**ykrK (Uncharacterized protein YkrK), Bacillus subtilis**

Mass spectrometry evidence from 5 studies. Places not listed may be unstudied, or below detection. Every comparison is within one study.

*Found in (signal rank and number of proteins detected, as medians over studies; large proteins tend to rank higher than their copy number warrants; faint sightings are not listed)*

- cultured cells; #960 of 1700 (4 studies, 720 to 1100)
- pellicle biofilm; #1200 of 2500 (1 study)

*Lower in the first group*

- 3% ethanol (60 min) vs untreated, in stressosome deletion strain, in Bacillus subtilis PY79 cells with clean deletion of rsbRA-rsbS and all other stressosome components: 1.8x (n=3)
- 3% ethanol (60 min) vs untreated, in rsbRA/rsbS stop-codon strain, in Bacillus subtilis PY79 cells with stop codons in rsbRA and rsbS and deletion of other stressosome components: 1.8x (n=3)
- 60 min at 54 °C vs before heat shock, wild type, in Bacillus subtilis cultures grown in LB medium at 37 °C: 2.1x (n=3)